## At3g13150, Pentatricopeptide repeat-containing protein At3g13150 in Arabidopsis thaliana

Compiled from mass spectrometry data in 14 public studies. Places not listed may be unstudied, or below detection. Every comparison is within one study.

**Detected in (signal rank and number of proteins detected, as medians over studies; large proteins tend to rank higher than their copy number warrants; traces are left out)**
* mature pollen [no. 880 of 3700 (1 study)]
* cell suspension culture [no. 1900 of 4800 (1 study)]
* cultured cells [no. 2600 of 5100 (2 studies, 1200 to 4000)]
* whole plant [no. 3400 of 8500 (2 studies, 2600 to 4200)]
* root [no. 3900 of 7800 (2 studies, 3500 to 4300)]

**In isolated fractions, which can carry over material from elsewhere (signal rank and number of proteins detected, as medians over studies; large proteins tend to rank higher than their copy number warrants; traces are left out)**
* cell suspension culture, soluble fraction [no. 1500 of 6000 (1 study)]

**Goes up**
* ciaf1-1 mutant vs wild type Col-0, in leaves of mature rosette of Arabidopsis thaliana: 1.6x (n=2)
* lon1-1 mutant vs wild type Col-0, in 8-day-old dark-grown seedlings of Arabidopsis thaliana: 2x (n=3)

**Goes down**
* phosphate vs phosphite, in Arabidopsis thaliana suspension cell cultures: 1.6x (n=4)
* nitrogen starvation vs control with nitrogen, in Arabidopsis thaliana Col-0 plants: 3.4x (n=4)
* nitrogen starvation vs control with nitrogen, in atg5 knockout, in Arabidopsis thaliana plants: 2.5x (n=4)
* nitrogen starvation vs control with nitrogen, in atg8 nine-gene mutant, in Arabidopsis thaliana plants: quantified only in atg8 control (n=4)

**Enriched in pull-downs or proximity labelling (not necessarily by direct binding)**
* mtIF3-HA pull-down vs wild-type control pull-down, in anti-HA pull-downs from mitochondria purified from Arabidopsis thaliana: 7.3x (n=2)
* MTF BirA mitochondrial pull-down vs wild-type control pull-down, in streptavidin pull-downs of mitochondria from Arabidopsis thaliana root cell cultures: 3x (n=3)
* AtGRP7 RNA bait pull-down vs empty beads, in AtGRP7 RNA-bait pull-downs from nuclear protein extract of Arabidopsis thaliana seedlings vs empty-bead pull-downs from nuclear protein extract of Arabidopsis thaliana seedlings: quantified only in AtGRP7 RNA bait (n=4)